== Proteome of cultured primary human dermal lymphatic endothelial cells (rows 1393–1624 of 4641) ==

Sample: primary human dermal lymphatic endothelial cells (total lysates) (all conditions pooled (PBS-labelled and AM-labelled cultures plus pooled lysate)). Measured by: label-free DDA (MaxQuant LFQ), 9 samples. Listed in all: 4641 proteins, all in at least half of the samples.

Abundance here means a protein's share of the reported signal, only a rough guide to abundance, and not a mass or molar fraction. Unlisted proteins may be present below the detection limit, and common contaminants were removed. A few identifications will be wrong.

1393. ARHGAP29, Rho GTPase-activating protein 29 [70 ppm]
1394. SRSF5, Serine/arginine-rich splicing factor 5 [70 ppm]
1395. CENPF, Centromere protein F [69 ppm]
1396. TCOF1, Treacle protein [69 ppm]
1397. PRPF40A, Pre-mRNA-processing factor 40 homolog A [69 ppm]
1398. LRRC40, Leucine-rich repeat-containing protein 40 [69 ppm]
1399. NSDHL, Sterol-4-alpha-carboxylate 3-dehydrogenase, decarboxylating [69 ppm]
1400. ACTL6A, Actin-like protein 6A [69 ppm]
1401. CPSF6, Cleavage and polyadenylation specificity factor subunit 6 [69 ppm]
1402. FAM98A, Protein FAM98A [69 ppm]
1403. ARL3, ADP-ribosylation factor-like protein 3 [68 ppm]
1404. UCHL1, Ubiquitin carboxyl-terminal hydrolase isozyme L1 [68 ppm]
1405. SUCLG1, Succinate--CoA ligase [ADP/GDP-forming] subunit alpha, mitochondrial [68 ppm]
1406. PABPC4, Polyadenylate-binding protein 4 [68 ppm]
1407. PKN1, Serine/threonine-protein kinase N1 [68 ppm]
1408. EPHX1, Epoxide hydrolase 1 [68 ppm]
1409. ATP5ME, ATP synthase F(0) complex subunit e, mitochondrial [68 ppm]
1410. DCHS1, Protocadherin-16 [68 ppm]
1411. PGM2L1, Glucose 1,6-bisphosphate synthase [68 ppm]
1412. DNAJC10, DnaJ homolog subfamily C member 10 [67 ppm]
1413. GNAS, Guanine nucleotide-binding protein G(s) subunit alpha isoforms XLas [67 ppm]
1414. PITPNA, Phosphatidylinositol transfer protein alpha isoform [67 ppm]
1415. MYO1E, Unconventional myosin-Ie [67 ppm]
1416. PDCD6, Programmed cell death protein 6 [67 ppm]
1417. TIAL1, Nucleolysin TIAR [67 ppm]
1418. HLA-B, HLA class I histocompatibility antigen, B alpha chain [67 ppm]
1419. MCTS1/MCTS2, Malignant T-cell-amplified sequence 1 [67 ppm]
1420. TSG101, Tumor susceptibility gene 101 protein [67 ppm]
1421. CAB39, Calcium-binding protein 39 [67 ppm]
1422. SEC63, Translocation protein SEC63 homolog [67 ppm]
1423. SNRPN/SNRPB, Small nuclear ribonucleoprotein-associated protein N [66 ppm]
1424. ALDH1B1, Aldehyde dehydrogenase X, mitochondrial [66 ppm]
1425. SLC25A11, Mitochondrial 2-oxoglutarate/malate carrier protein [66 ppm]
1426. SPECC1L, Cytospin-A [66 ppm]
1427. ATG3, Ubiquitin-like-conjugating enzyme ATG3 [66 ppm]
1428. PRPF6, Pre-mRNA-processing factor 6 [66 ppm]
1429. ITGB3, Integrin beta-3 [66 ppm]
1430. DDT/DDTL, D-dopachrome decarboxylase [66 ppm]
1431. SNTB2, Beta-2-syntrophin [66 ppm]
1432. HOOK3, Protein Hook homolog 3 [66 ppm]
1433. HIP1R, Huntingtin-interacting protein 1-related protein [66 ppm]
1434. VPS13C, Intermembrane lipid transfer protein VPS13C [66 ppm]
1435. UBA3, NEDD8-activating enzyme E1 catalytic subunit [66 ppm]
1436. TOR1AIP2, Torsin-1A-interacting protein 2 [65 ppm]
1437. EIF4A2, Eukaryotic initiation factor 4A-II [65 ppm]
1438. USP10, Ubiquitin carboxyl-terminal hydrolase 10 [65 ppm]
1439. DAZAP1, DAZ-associated protein 1 [65 ppm]
1440. SUPT16H, FACT complex subunit SPT16 [65 ppm]
1441. RSL1D1, Ribosomal L1 domain-containing protein 1 [65 ppm]
1442. BUB3, Mitotic checkpoint protein BUB3 [65 ppm]
1443. RAB3GAP2, Rab3 GTPase-activating protein non-catalytic subunit [65 ppm]
1444. HMGB3, High mobility group protein B3 [65 ppm]
1445. NFKB1, Nuclear factor NF-kappa-B p105 subunit [65 ppm]
1446. PVR, Poliovirus receptor [65 ppm]
1447. BTF3L4, Transcription factor BTF3 homolog 4 [65 ppm]
1448. TIPRL, TIP41-like protein [65 ppm]
1449. HNRNPUL1, Heterogeneous nuclear ribonucleoprotein U-like protein 1 [64 ppm]
1450. GALE, UDP-glucose 4-epimerase [64 ppm]
1451. NUP133, Nuclear pore complex protein Nup133 [64 ppm]
1452. DLAT, Dihydrolipoyllysine-residue acetyltransferase component of pyruvate dehydrogenase complex, mitochondrial [64 ppm]
1453. ANXA4, Annexin A4 [64 ppm]
1454. RAB34, Ras-related protein Rab-34 [64 ppm]
1455. AHNAK2, Protein AHNAK2 [64 ppm]
1456. PPP1R13L, RelA-associated inhibitor [64 ppm]
1457. DERA, Deoxyribose-phosphate aldolase [64 ppm]
1458. CLPTM1, Putative lipid scramblase CLPTM1 [63 ppm]
1459. CPD, Carboxypeptidase D [63 ppm]
1460. DNAJC8, DnaJ homolog subfamily C member 8 [63 ppm]
1461. PSMB8, Proteasome subunit beta type-8 [63 ppm]
1462. MGST3, Glutathione S-transferase 3, mitochondrial [63 ppm]
1463. SLC16A3, Monocarboxylate transporter 4 [63 ppm]
1464. CSK, Tyrosine-protein kinase CSK [63 ppm]
1465. ANP32E, Acidic leucine-rich nuclear phosphoprotein 32 family member E [63 ppm]
1466. PPP3CA, Protein phosphatase 3 catalytic subunit alpha [63 ppm]
1467. HOMER3, Homer protein homolog 3 [63 ppm]
1468. ITPR3, Inositol 1,4,5-trisphosphate-gated calcium channel ITPR3 [63 ppm]
1469. MTREX, Exosome RNA helicase MTR4 [63 ppm]
1470. CUL1, Cullin-1 [63 ppm]
1471. SYAP1, Synapse-associated protein 1 [63 ppm]
1472. SIRPA, Tyrosine-protein phosphatase non-receptor type substrate 1 [63 ppm]
1473. PGRMC1, Membrane-associated progesterone receptor component 1 [62 ppm]
1474. PTGR1, Prostaglandin reductase 1 [62 ppm]
1475. ABLIM1, Actin-binding LIM protein 1 [62 ppm]
1476. IGFBP7, Insulin-like growth factor-binding protein 7 [62 ppm]
1477. FNDC3B, Fibronectin type III domain-containing protein 3B [62 ppm]
1478. MIF, Macrophage migration inhibitory factor [62 ppm]
1479. ABRACL, Costars family protein ABRACL [62 ppm]
1480. PNN, Pinin [62 ppm]
1481. CEMIP2, Cell surface hyaluronidase CEMIP2 [62 ppm]
1482. ADD3, Gamma-adducin [62 ppm]
1483. TXNDC12, Thioredoxin domain-containing protein 12 [62 ppm]
1484. HMOX1, Heme oxygenase 1 [62 ppm]
1485. COX7A2, Cytochrome c oxidase subunit 7A2, mitochondrial [62 ppm]
1486. PTPN11, Tyrosine-protein phosphatase non-receptor type 11 [62 ppm]
1487. BCCIP, BRCA2 and CDKN1A-interacting protein [62 ppm]
1488. ARFGAP3, ADP-ribosylation factor GTPase-activating protein 3 [62 ppm]
1489. PPT1, Palmitoyl-protein thioesterase 1 [61 ppm]
1490. CD109, CD109 antigen [61 ppm]
1491. SQSTM1, Sequestosome-1 [61 ppm]
1492. NUP155, Nuclear pore complex protein Nup155 [61 ppm]
1493. CROCC, Rootletin [61 ppm]
1494. TP53BP1, TP53-binding protein 1 [61 ppm]
1495. SON, Protein SON [61 ppm]
1496. NXN, Nucleoredoxin [61 ppm]
1497. PLPBP, Pyridoxal phosphate homeostasis protein [61 ppm]
1498. SPCS3, Signal peptidase complex subunit 3 [61 ppm]
1499. UQCRQ, Cytochrome b-c1 complex subunit 8 [60 ppm]
1500. SYNM, Synemin [60 ppm]
1501. SSRP1, FACT complex subunit SSRP1 [60 ppm]
1502. SPCS1, Signal peptidase complex subunit 1 [60 ppm]
1503. CNTNAP3/CNTNAP3B, Contactin-associated protein-like 3 [60 ppm]
1504. MCM7, DNA replication licensing factor MCM7 [60 ppm]
1505. DENR, Density-regulated protein [60 ppm]
1506. GDF15, Growth/differentiation factor 15 [60 ppm]
1507. CFL2, Cofilin-2 [60 ppm]
1508. IDH3B, Isocitrate dehydrogenase [NAD] subunit beta, mitochondrial [60 ppm]
1509. BID, BH3-interacting domain death agonist [60 ppm]
1510. PELP1, Proline-, glutamic acid- and leucine-rich protein 1 [60 ppm]
1511. PPID, Peptidyl-prolyl cis-trans isomerase D [60 ppm]
1512. RER1, Protein RER1 [59 ppm]
1513. SMARCC2, SWI/SNF complex subunit SMARCC2 [59 ppm]
1514. APP, Amyloid-beta precursor protein [59 ppm]
1515. SCAMP3, Secretory carrier-associated membrane protein 3 [59 ppm]
1516. EXOC4, Exocyst complex component 4 [59 ppm]
1517. CNOT1, CCR4-NOT transcription complex subunit 1 [59 ppm]
1518. FHL2, Four and a half LIM domains protein 2 [59 ppm]
1519. RRAS, Ras-related protein R-Ras [59 ppm]
1520. ALDH16A1, Aldehyde dehydrogenase family 16 member A1 [59 ppm]
1521. ACSL4, Long-chain-fatty-acid--CoA ligase 4 [59 ppm]
1522. GIMAP8, GTPase IMAP family member 8 [59 ppm]
1523. TIMM50, Mitochondrial import inner membrane translocase subunit TIM50 [59 ppm]
1524. ACADM, Medium-chain specific acyl-CoA dehydrogenase, mitochondrial [59 ppm]
1525. MMS19, MMS19 nucleotide excision repair protein homolog [59 ppm]
1526. POFUT1, GDP-fucose protein O-fucosyltransferase 1 [59 ppm]
1527. WASHC5, WASH complex subunit 5 [59 ppm]
1528. ATP5MJ, ATP synthase F(0) complex subunit j, mitochondrial [58 ppm]
1529. NHERF2, Na(+)/H(+) exchange regulatory cofactor NHE-RF2 [58 ppm]
1530. AP3M1, AP-3 complex subunit mu-1 [58 ppm]
1531. EPHB4, Ephrin type-B receptor 4 [58 ppm]
1532. NQO1, NAD(P)H dehydrogenase [quinone] 1 [58 ppm]
1533. EDC4, Enhancer of mRNA-decapping protein 4 [58 ppm]
1534. PTK2, Focal adhesion kinase 1 [58 ppm]
1535. MTA2, Metastasis-associated protein MTA2 [58 ppm]
1536. CDK5RAP3, CDK5 regulatory subunit-associated protein 3 [58 ppm]
1537. SDF2, Stromal cell-derived factor 2 [58 ppm]
1538. BCAT2, Branched-chain-amino-acid aminotransferase, mitochondrial [58 ppm]
1539. PTGFRN, Prostaglandin F2 receptor negative regulator [57 ppm]
1540. SP100, Nuclear autoantigen Sp-100 [57 ppm]
1541. PPP1R14B, Protein phosphatase 1 regulatory subunit 14B [57 ppm]
1542. PTPN12, Tyrosine-protein phosphatase non-receptor type 12 [57 ppm]
1543. LUC7L3, Luc7-like protein 3 [57 ppm]
1544. ATP5MK, ATP synthase F(0) complex subunit k, mitochondrial [57 ppm]
1545. GLIPR2, Golgi-associated plant pathogenesis-related protein 1 [57 ppm]
1546. NDUFB10, NADH dehydrogenase [ubiquinone] 1 beta subcomplex subunit 10 [57 ppm]
1547. EIF3K, Eukaryotic translation initiation factor 3 subunit K [57 ppm]
1548. SPR, Sepiapterin reductase [57 ppm]
1549. TOMM40, Mitochondrial import receptor subunit TOM40 homolog [57 ppm]
1550. PRKAR2B, cAMP-dependent protein kinase type II-beta regulatory subunit [57 ppm]
1551. CUL2, Cullin-2 [57 ppm]
1552. POLR2B, DNA-directed RNA polymerase II subunit RPB2 [57 ppm]
1553. PDCD10, Programmed cell death protein 10 [57 ppm]
1554. EPHA2, Ephrin type-A receptor 2 [56 ppm]
1555. RETSAT, All-trans-retinol 13,14-reductase [56 ppm]
1556. NUP153, Nuclear pore complex protein Nup153 [56 ppm]
1557. PNPLA6, Patatin-like phospholipase domain-containing protein 6 [56 ppm]
1558. FAHD1, Oxaloacetate tautomerase FAHD1, mitochondrial [56 ppm]
1559. PTGES2, Prostaglandin E synthase 2 [56 ppm]
1560. MRPS21, Small ribosomal subunit protein bS21m [56 ppm]
1561. EIF2B1, Translation initiation factor eIF2B subunit alpha [56 ppm]
1562. PPP1CB, Serine/threonine-protein phosphatase PP1-beta catalytic subunit [56 ppm]
1563. MCM5, DNA replication licensing factor MCM5 [56 ppm]
1564. USP15, Ubiquitin carboxyl-terminal hydrolase 15 [56 ppm]
1565. GAPVD1, GTPase-activating protein and VPS9 domain-containing protein 1 [55 ppm]
1566. REXO2, Oligoribonuclease, mitochondrial [55 ppm]
1567. WIZ, Protein Wiz [55 ppm]
1568. ESYT2, Extended synaptotagmin-2 [55 ppm]
1569. SLC16A1, Monocarboxylate transporter 1 [55 ppm]
1570. SRPK1, SRSF protein kinase 1 [55 ppm]
1571. NDUFA13, NADH dehydrogenase [ubiquinone] 1 alpha subcomplex subunit 13 [55 ppm]
1572. HGS, Hepatocyte growth factor-regulated tyrosine kinase substrate [55 ppm]
1573. CPOX, Oxygen-dependent coproporphyrinogen-III oxidase, mitochondrial [55 ppm]
1574. MCM6, DNA replication licensing factor MCM6 [55 ppm]
1575. RAB35, Ras-related protein Rab-35 [55 ppm]
1576. TBC1D2, TBC1 domain family member 2A [55 ppm]
1577. PLBD2, Putative phospholipase B-like 2 [55 ppm]
1578. GALNT2, Polypeptide N-acetylgalactosaminyltransferase 2 [55 ppm]
1579. DDRGK1, DDRGK domain-containing protein 1 [55 ppm]
1580. CORO7, Coronin-7 [55 ppm]
1581. FNTA, Protein farnesyltransferase/geranylgeranyltransferase type-1 subunit alpha [55 ppm]
1582. SEC16A, Protein transport protein Sec16A [55 ppm]
1583. IST1, IST1 homolog [55 ppm]
1584. MCM2, DNA replication licensing factor MCM2 [55 ppm]
1585. SGSH, N-sulphoglucosamine sulphohydrolase [55 ppm]
1586. COPS6, COP9 signalosome complex subunit 6 [55 ppm]
1587. CDC42BPA, Serine/threonine-protein kinase MRCK alpha [55 ppm]
1588. ARFGAP2, ADP-ribosylation factor GTPase-activating protein 2 [54 ppm]
1589. GUK1, Guanylate kinase [54 ppm]
1590. RMDN1, Regulator of microtubule dynamics protein 1 [54 ppm]
1591. SDHB, Succinate dehydrogenase [ubiquinone] iron-sulfur subunit, mitochondrial [54 ppm]
1592. ARFIP1, Arfaptin-1 [54 ppm]
1593. ATP6V1C1, V-type proton ATPase subunit C 1 [54 ppm]
1594. PPP4R1, Serine/threonine-protein phosphatase 4 regulatory subunit 1 [54 ppm]
1595. TRIM47, E3 ubiquitin-protein ligase TRIM47 [54 ppm]
1596. HSP90AB4P, Putative heat shock protein HSP 90-beta 4 [54 ppm]
1597. FLOT2, Flotillin-2 [54 ppm]
1598. SART3, Spliceosome associated factor 3, U4/U6 recycling protein [54 ppm]
1599. GBA1, Lysosomal acid glucosylceramidase [53 ppm]
1600. NUP54, Nucleoporin p54 [53 ppm]
1601. LYAR, Cell growth-regulating nucleolar protein [53 ppm]
1602. GNPDA1, Glucosamine-6-phosphate deaminase 1 [53 ppm]
1603. SPTLC1, Serine palmitoyltransferase 1 [53 ppm]
1604. PSIP1, PC4 and SFRS1-interacting protein [53 ppm]
1605. GOLGA2, Golgin subfamily A member 2 [53 ppm]
1606. EXOC2, Exocyst complex component 2 [53 ppm]
1607. ATP6V1H, V-type proton ATPase subunit H [53 ppm]
1608. MTCH2, Mitochondrial carrier homolog 2 [53 ppm]
1609. ACAD9, Complex I assembly factor ACAD9, mitochondrial [53 ppm]
1610. NECAP2, Adaptin ear-binding coat-associated protein 2 [53 ppm]
1611. AK5, Adenylate kinase isoenzyme 5 [53 ppm]
1612. MCM4, DNA replication licensing factor MCM4 [53 ppm]
1613. NDUFV2, NADH dehydrogenase [ubiquinone] flavoprotein 2, mitochondrial [53 ppm]
1614. DDX23, Probable ATP-dependent RNA helicase DDX23 [53 ppm]
1615. POLR2E, DNA-directed RNA polymerases I, II, and III subunit RPABC1 [52 ppm]
1616. PDCD11, Protein RRP5 homolog [52 ppm]
1617. UCHL5, Ubiquitin carboxyl-terminal hydrolase isozyme L5 [52 ppm]
1618. RAB13, Ras-related protein Rab-13 [52 ppm]
1619. GIPC1, PDZ domain-containing protein GIPC1 [52 ppm]
1620. SRSF9, Serine/arginine-rich splicing factor 9 [52 ppm]
1621. OCIAD1, OCIA domain-containing protein 1 [52 ppm]
1622. BAG6, Large proline-rich protein BAG6 [52 ppm]
1623. GBP1, Guanylate-binding protein 1 [52 ppm]
1624. ACOX1, Peroxisomal acyl-coenzyme A oxidase 1 [52 ppm]